# PA14_60530 UPF0114 protein PA14_60530, Pseudomonas aeruginosa

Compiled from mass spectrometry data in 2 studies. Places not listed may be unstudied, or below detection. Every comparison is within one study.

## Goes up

  nutrient-replete growth vs 48 h nitrogen starvation — Pseudomonas aeruginosa UCBPP-PA14 cells in MOPS minimal medium — 2.3x (n=4)

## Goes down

  6 h vs 1 h of growth — Pseudomonas aeruginosa PA14 liquid cultures — 4.6x (n=4)
  10 h vs 1 h of growth — Pseudomonas aeruginosa PA14 liquid cultures — 5.6x (n=4)